**Large ribosomal subunit protein bL12 (rplL), Mycobacterium tuberculosis [P9WHE3]**

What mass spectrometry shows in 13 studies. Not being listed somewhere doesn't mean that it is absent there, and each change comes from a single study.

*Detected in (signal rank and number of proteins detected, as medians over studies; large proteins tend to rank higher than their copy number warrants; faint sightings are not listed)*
• cultured cells; no. 54 of 2000 (11 studies, middle half 22 to 110)

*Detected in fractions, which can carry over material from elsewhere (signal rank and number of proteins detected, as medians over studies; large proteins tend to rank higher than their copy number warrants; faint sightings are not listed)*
• cultured cells, culture medium; no. 36 of 760 (2 studies, 10 to 61)
• cultured cells, inner membrane domain; no. 57 of 570 (1 study)

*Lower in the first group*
• culture filtrate of Mycobacterium tuberculosis clinical isolate S169 cultures; acid stress pH 4.5 vs pH 6.5: 6.6x (n=3)